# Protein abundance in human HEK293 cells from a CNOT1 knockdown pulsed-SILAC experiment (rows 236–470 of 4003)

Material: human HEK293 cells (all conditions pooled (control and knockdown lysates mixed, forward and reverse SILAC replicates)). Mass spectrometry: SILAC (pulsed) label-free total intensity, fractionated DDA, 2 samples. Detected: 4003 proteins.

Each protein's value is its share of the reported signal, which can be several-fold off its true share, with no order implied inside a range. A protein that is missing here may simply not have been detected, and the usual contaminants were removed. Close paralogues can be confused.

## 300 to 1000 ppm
AARS1 (Alanine--tRNA ligase, cytoplasmic) [P49588]; ABCE1 (ATP-binding cassette sub-family E member 1) [P61221]; ACAT2 (Acetyl-CoA acetyltransferase, cytosolic) [Q9BWD1]; ACO2 (Aconitate hydratase, mitochondrial) [Q99798]; ACTN4 (Alpha-actinin-4) [O43707]; ADSS2 (Adenylosuccinate synthetase isozyme 2) [P30520]; AFDN (Afadin) [P55196]; ANP32B (Acidic leucine-rich nuclear phosphoprotein 32 family member B) [Q92688]; ANXA11 (Annexin A11) [P50995]; APEX1 (DNA repair nuclease/redox regulator APEX1) [P27695]; ATP1A1 (Sodium/potassium-transporting ATPase subunit alpha-1) [P05023]; ATP5F1B (ATP synthase F(1) complex subunit beta, mitochondrial) [P06576]; ATP5IF1 (ATPase inhibitor, mitochondrial) [Q9UII2]; ATP5PF (ATP synthase peripheral stalk subunit F6, mitochondrial) [P18859]; ATP5PO (ATP synthase peripheral stalk subunit OSCP, mitochondrial) [P48047]; ATXN2L (Ataxin-2-like protein) [Q8WWM7]; BCAP31 (B-cell receptor-associated protein 31) [P51572]; BOLA2 (BolA-like protein 2) [Q9H3K6]; BPNT1 (3'(2'),5'-bisphosphate nucleotidase 1) [O95861].
BTF3 (Transcription factor BTF3) [P20290]; BTF3L4 (Transcription factor BTF3 homolog 4) [Q96K17]; BZW1 (eIF5-mimic protein 2) [Q7L1Q6]; BZW2 (eIF5-mimic protein 1) [Q9Y6E2]; CALD1 (Caldesmon) [Q05682]; CANX (Calnexin) [P27824]; CAPRIN1 (Caprin-1) [Q14444]; CAPZA1 (F-actin-capping protein subunit alpha-1) [P52907]; CCDC124 (Coiled-coil domain-containing protein 124) [Q96CT7]; CDC42 (Cell division control protein 42 homolog) [P60953]; CDC5L (Cell division cycle 5-like protein) [Q99459]; CDV3 (Protein CDV3 homolog) [Q9UKY7]; CHCHD3 (MICOS complex subunit MIC19) [Q9NX63]; CHD4 (Chromodomain-helicase-DNA-binding protein 4) [Q14839]; CKAP5 (Cytoskeleton-associated protein 5) [Q14008]; CLINT1 (Clathrin interactor 1) [Q14677]; CLTC (Clathrin heavy chain 1) [Q00610]; COX4I1 (Cytochrome c oxidase subunit 4 isoform 1, mitochondrial) [P13073]; COX5A (Cytochrome c oxidase subunit 5A, mitochondrial) [P20674].
COX5B (Cytochrome c oxidase subunit 5B, mitochondrial) [P10606]; CPNE3 (Copine-3) [O75131]; CPSF6 (Cleavage and polyadenylation specificity factor subunit 6) [Q16630]; CSDE1 (Cold shock domain-containing protein E1) [O75534]; CYB5A (Cytochrome b5) [P00167]; DAZAP1 (DAZ-associated protein 1) [Q96EP5]; DBI (Acyl-CoA-binding protein) [P07108]; DCTPP1 (dCTP pyrophosphatase 1) [Q9H773]; DDX17 (Probable ATP-dependent RNA helicase DDX17) [Q92841]; DHX9 (ATP-dependent RNA helicase A) [Q08211]; DNAJC7 (DnaJ homolog subfamily C member 7) [Q99615]; DNMT1 (DNA (cytosine-5)-methyltransferase 1) [P26358]; DSP (Desmoplakin) [P15924]; DUT (Deoxyuridine 5'-triphosphate nucleotidohydrolase, mitochondrial) [P33316]; DYNC1H1 (Cytoplasmic dynein 1 heavy chain 1) [Q14204]; DYNC1LI1 (Cytoplasmic dynein 1 light intermediate chain 1) [Q9Y6G9]; DYNLL1/DYNLL2 (Dynein light chain 1, cytoplasmic) [P63167]; ECHS1 (Enoyl-CoA hydratase, mitochondrial) [P30084]; EIF3B (Eukaryotic translation initiation factor 3 subunit B) [P55884].
EIF3I (Eukaryotic translation initiation factor 3 subunit I) [Q13347]; EIF3K (Eukaryotic translation initiation factor 3 subunit K) [Q9UBQ5]; EIF4G2 (Eukaryotic translation initiation factor 4 gamma 2) [P78344]; ELAVL1 (ELAV-like protein 1) [Q15717]; ELOC (Elongin-C) [Q15369]; ERH (Enhancer of rudimentary homolog) [P84090]; ESD (S-formylglutathione hydrolase) [P10768]; ETFA (Electron transfer flavoprotein subunit alpha, mitochondrial) [P13804]; FEN1 (Flap endonuclease 1) [P39748]; FKBP15 (FK506-binding protein 15) [Q5T1M5]; FKBP3 (Peptidyl-prolyl cis-trans isomerase FKBP3) [Q00688]; FSCN1 (Fascin) [Q16658]; FUS (RNA-binding protein FUS) [P35637]; G3BP1 (Ras GTPase-activating protein-binding protein 1) [Q13283]; GANAB (Neutral alpha-glucosidase AB) [Q14697]; GART (Trifunctional purine biosynthetic protein adenosine-3) [P22102]; GATD3 (Glutamine amidotransferase-like class 1 domain-containing protein 3, mitochondrial) [P0DPI2]; GDI2 (Rab GDP dissociation inhibitor beta) [P50395]; GLO1 (Lactoylglutathione lyase) [Q04760].
GSPT1/GSPT2 (Eukaryotic peptide chain release factor GTP-binding subunit ERF3A) [P15170]; GTF2F1 (General transcription factor IIF subunit 1) [P35269]; H1-10 (Histone H1.10) [Q92522]; H1-2 (Histone H1.2) [P16403]; HARS1 (Histidine--tRNA ligase, cytoplasmic) [P12081]; HDGF (Hepatoma-derived growth factor) [P51858]; HMGCS1 (Hydroxymethylglutaryl-CoA synthase, cytoplasmic) [Q01581]; HNRNPA3 (Heterogeneous nuclear ribonucleoprotein A3) [P51991]; HNRNPL (Heterogeneous nuclear ribonucleoprotein L) [P14866]; HSD17B10 (3-hydroxyacyl-CoA dehydrogenase type-2) [Q99714]; HSPA4L (Heat shock 70 kDa protein 4L) [O95757]; HYOU1 (Hypoxia up-regulated protein 1) [Q9Y4L1]; IGF2BP1 (Insulin-like growth factor 2 mRNA-binding protein 1) [Q9NZI8]; IGF2R (Cation-independent mannose-6-phosphate receptor) [P11717]; ILF2 (Interleukin enhancer-binding factor 2) [Q12905]; IMPDH2 (Inosine-5'-monophosphate dehydrogenase 2) [P12268]; IPO5 (Importin-5) [O00410]; KHDRBS1 (KH domain-containing, RNA-binding, signal transduction-associated protein 1) [Q07666]; KPNA2 (Importin subunit alpha-1) [P52292].
LARP1 (La-related protein 1) [Q6PKG0]; LETM1 (Mitochondrial proton/calcium exchanger protein) [O95202]; LTA4H (Leukotriene A-4 hydrolase) [P09960]; MAP1B (Microtubule-associated protein 1B) [P46821]; MARCKS (Myristoylated alanine-rich C-kinase substrate) [P29966]; MAT2B (Methionine adenosyltransferase 2 subunit beta) [Q9NZL9]; MATR3 (Matrin-3) [P43243]; MAZ (Myc-associated zinc finger protein) [P56270]; MIA3 (Transport and Golgi organization protein 1 homolog) [Q5JRA6]; MRPL12 (Large ribosomal subunit protein bL12m) [P52815]; MTA2 (Metastasis-associated protein MTA2) [O94776]; MTDH (Protein LYRIC) [Q86UE4]; MTREX (Exosome RNA helicase MTR4) [P42285]; MYL6 (Myosin light polypeptide 6) [P60660]; NACA (Nascent polypeptide-associated complex subunit alpha) [Q13765]; NAP1L4 (Nucleosome assembly protein 1-like 4) [Q99733]; NDUFA5 (NADH dehydrogenase [ubiquinone] 1 alpha subcomplex subunit 5) [Q16718]; NHERF1 (Na(+)/H(+) exchange regulatory cofactor NHE-RF1) [O14745]; NONO (Non-POU domain-containing octamer-binding protein) [Q15233].
NSFL1C (NSFL1 cofactor p47) [Q9UNZ2]; NSUN2 (RNA cytosine C(5)-methyltransferase NSUN2) [Q08J23]; NUCKS1 (Nuclear ubiquitous casein and cyclin-dependent kinase substrate 1) [Q9H1E3]; NUFIP2 (FMR1-interacting protein NUFIP2) [Q7Z417]; NUP50 (Nuclear pore complex protein Nup50) [Q9UKX7]; PAK2 (Serine/threonine-protein kinase PAK 2) [Q13177]; PCNA (Proliferating cell nuclear antigen) [P12004]; PCNP (PEST proteolytic signal-containing nuclear protein) [Q8WW12]; PDIA4 (Protein disulfide-isomerase A4) [P13667]; PDLIM1 (PDZ and LIM domain protein 1) [O00151]; PDLIM5 (PDZ and LIM domain protein 5) [Q96HC4]; PFDN1 (Prefoldin subunit 1) [O60925]; PFDN2 (Prefoldin subunit 2) [Q9UHV9]; PHB1 (Prohibitin 1) [P35232]; PLEC (Plectin) [Q15149]; PNN (Pinin) [Q9H307]; PRDX2 (Peroxiredoxin-2) [P32119]; PRDX3 (Thioredoxin-dependent peroxide reductase, mitochondrial) [P30048]; PRDX6 (Peroxiredoxin-6) [P30041].
PRKCSH (Glucosidase 2 subunit beta) [P14314]; PRPF19 (Pre-mRNA-processing factor 19) [Q9UMS4]; PRRC2A (Protein PRRC2A) [P48634]; PSAT1 (Phosphoserine aminotransferase) [Q9Y617]; PSMA4 (Proteasome subunit alpha type-4) [P25789]; PSMA6 (Proteasome subunit alpha type-6) [P60900]; PSMC1 (26S proteasome regulatory subunit 4) [P62191]; PSMC2 (26S proteasome regulatory subunit 7) [P35998]; PSMC5 (26S proteasome regulatory subunit 8) [P62195]; PSMC6 (26S proteasome regulatory subunit 10B) [P62333]; PSMD1 (26S proteasome non-ATPase regulatory subunit 1) [Q99460]; PSMD11 (26S proteasome non-ATPase regulatory subunit 11) [O00231]; PSMD2 (26S proteasome non-ATPase regulatory subunit 2) [Q13200]; PSMD3 (26S proteasome non-ATPase regulatory subunit 3) [O43242]; PSMD6 (26S proteasome non-ATPase regulatory subunit 6) [Q15008]; PSMD7 (26S proteasome non-ATPase regulatory subunit 7) [P51665]; PSME3 (Proteasome activator complex subunit 3) [P61289]; PTBP1 (Polypyrimidine tract-binding protein 1) [P26599]; PTGES3 (Prostaglandin E synthase 3) [Q15185].
PTMA (Prothymosin alpha) [P06454]; RAB11A/RAB11B (Ras-related protein Rab-11A) [P62491]; RAD23B (UV excision repair protein RAD23 homolog B) [P54727]; RANGAP1 (Ran GTPase-activating protein 1) [P46060]; RBM12 (RNA-binding protein 12) [Q9NTZ6]; RHOA/RHOC (Transforming protein RhoA) [P61586]; RNH1 (Ribonuclease inhibitor) [P13489]; RPA1 (Replication protein A 70 kDa DNA-binding subunit) [P27694]; RPA2 (Replication protein A 32 kDa subunit) [P15927]; RPAP3 (RNA polymerase II-associated protein 3) [Q9H6T3]; RPL13A (Large ribosomal subunit protein uL13) [P40429]; RPL18A (Large ribosomal subunit protein eL20) [Q02543]; RPL22 (Large ribosomal subunit protein eL22) [P35268]; RPL27A (Large ribosomal subunit protein uL15) [P46776]; RPL32 (Large ribosomal subunit protein eL32) [P62910]; RPL37 (Large ribosomal subunit protein eL37) [P61927]; RPN1 (Dolichyl-diphosphooligosaccharide--protein glycosyltransferase subunit 1) [P04843]; RPS10 (Small ribosomal subunit protein eS10) [P46783]; RPS17 (Small ribosomal subunit protein eS17) [P08708].
RPS18 (Small ribosomal subunit protein uS13) [P62269]; RPS26/RPS26P11 (Small ribosomal subunit protein eS26) [P62854]; RRBP1 (Ribosome-binding protein 1) [Q9P2E9]; RTCB (RNA-splicing ligase RtcB homolog) [Q9Y3I0]; RTRAF (RNA transcription, translation and transport factor protein) [Q9Y224]; S100A10 (Protein S100-A10) [P60903]; SARS1 (Serine--tRNA ligase, cytoplasmic) [P49591]; SBDS (Ribosome maturation protein SBDS) [Q9Y3A5]; SEPTIN7 (Septin-7) [Q16181]; SF3B1 (Splicing factor 3B subunit 1) [O75533]; SF3B2 (Splicing factor 3B subunit 2) [Q13435]; SHMT2 (Serine hydroxymethyltransferase, mitochondrial) [P34897]; SLC1A5 (Neutral amino acid transporter B(0)) [Q15758]; SLC25A3 (Solute carrier family 25 member 3) [Q00325]; SLIRP (SRA stem-loop-interacting RNA-binding protein, mitochondrial) [Q9GZT3]; SLK (STE20-like serine/threonine-protein kinase) [Q9H2G2]; SND1 (Staphylococcal nuclease domain-containing protein 1) [Q7KZF4]; SNRNP70 (U1 small nuclear ribonucleoprotein 70 kDa) [P08621]; SNRPA (U1 small nuclear ribonucleoprotein A) [P09012].
SNRPB/SNRPN (Small nuclear ribonucleoprotein-associated proteins B and B') [P14678]; SNRPD2 (Small nuclear ribonucleoprotein Sm D2) [P62316]; SNU13 (NHP2-like protein 1) [P55769]; SNW1 (SNW domain-containing protein 1) [Q13573]; SOD2 (Superoxide dismutase [Mn], mitochondrial) [P04179]; SPAG9 (C-Jun-amino-terminal kinase-interacting protein 4) [O60271]; SRP14 (Signal recognition particle 14 kDa protein) [P37108]; SRP9 (Signal recognition particle 9 kDa protein) [P49458]; SRPRB (Signal recognition particle receptor subunit beta) [Q9Y5M8]; SRRM1 (Serine/arginine repetitive matrix protein 1) [Q8IYB3]; SRSF2 (Serine/arginine-rich splicing factor 2) [Q01130]; SRSF4 (Serine/arginine-rich splicing factor 4) [Q08170]; SRSF6 (Serine/arginine-rich splicing factor 6) [Q13247]; SSBP1 (Single-stranded DNA-binding protein, mitochondrial) [Q04837]; SSRP1 (FACT complex subunit SSRP1) [Q08945]; STAU1 (Double-stranded RNA-binding protein Staufen homolog 1) [O95793]; STRAP (Serine-threonine kinase receptor-associated protein) [Q9Y3F4]; STUB1 (E3 ubiquitin-protein ligase CHIP) [Q9UNE7]; SUGT1 (Protein SGT1 homolog) [Q9Y2Z0].
SUMO1 (Small ubiquitin-related modifier 1) [P63165]; SUMO2 (Small ubiquitin-related modifier 2) [P61956]; SUPT16H (FACT complex subunit SPT16) [Q9Y5B9]; SYAP1 (Synapse-associated protein 1) [Q96A49]; TARS1 (Threonine--tRNA ligase 1, cytoplasmic) [P26639]; TFRC (Transferrin receptor protein 1) [P02786]; TMSB10 (Thymosin beta-10) [P63313]; TPM3 (Tropomyosin alpha-3 chain) [P06753]; TPP2 (Tripeptidyl-peptidase 2) [P29144]; TPR (Nucleoprotein TPR) [P12270]; TUBB (Tubulin beta chain) [P07437]; TUFM (Elongation factor Tu, mitochondrial) [P49411]; TXLNA (Alpha-taxilin) [P40222]; U2AF2 (Splicing factor U2AF 65 kDa subunit) [P26368]; UAP1 (UDP-N-acetylhexosamine pyrophosphorylase) [Q16222]; UBA2 (SUMO-activating enzyme subunit 2) [Q9UBT2]; UBE2L3/UBE2L5 (Ubiquitin-conjugating enzyme E2 L3) [P68036]; UBE2N (Ubiquitin-conjugating enzyme E2 N) [P61088]; UBE2O ((E3-independent) E2 ubiquitin-conjugating enzyme) [Q9C0C9].
USP14 (Ubiquitin carboxyl-terminal hydrolase 14) [P54578]; VAPA (Vesicle-associated membrane protein-associated protein A) [Q9P0L0]; VAPB (Vesicle-associated membrane protein-associated protein B/C) [O95292]; VARS1 (Valine--tRNA ligase) [P26640]; VCL (Vinculin) [P18206]; YBX3 (Y-box-binding protein 3) [P16989]; ZRANB2 (Zinc finger Ran-binding domain-containing protein 2) [O95218].